**Oryza sativa Os12g0189300 (Os12g0189300 protein)**

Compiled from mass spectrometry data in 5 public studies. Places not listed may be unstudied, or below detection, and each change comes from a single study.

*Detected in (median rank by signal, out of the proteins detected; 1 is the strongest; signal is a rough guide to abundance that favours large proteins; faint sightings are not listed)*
• shoot	no. 180 of 4300 (1 study)
• shoot (Oryza sativa with Rhizoctonia solani)	no. 270 of 4300 (1 study)
• seedling	no. 440 of 4200 (1 study)
• leaf	no. 1600 of 6200 (3 studies, 240 to 2100)

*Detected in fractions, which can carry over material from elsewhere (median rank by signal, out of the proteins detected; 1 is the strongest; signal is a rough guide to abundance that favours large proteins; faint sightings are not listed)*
• shoot, extracellular vesicles (Oryza sativa with Rhizoctonia solani)	no. 260 of 3300 (1 study)
• shoot, extracellular vesicles	no. 390 of 3900 (1 study)

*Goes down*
• Schizotetranychus oryzae infestation vs control, in leaves of greenhouse-grown Oryza sativa cv. Nipponbare plants: 2.4× (n=3)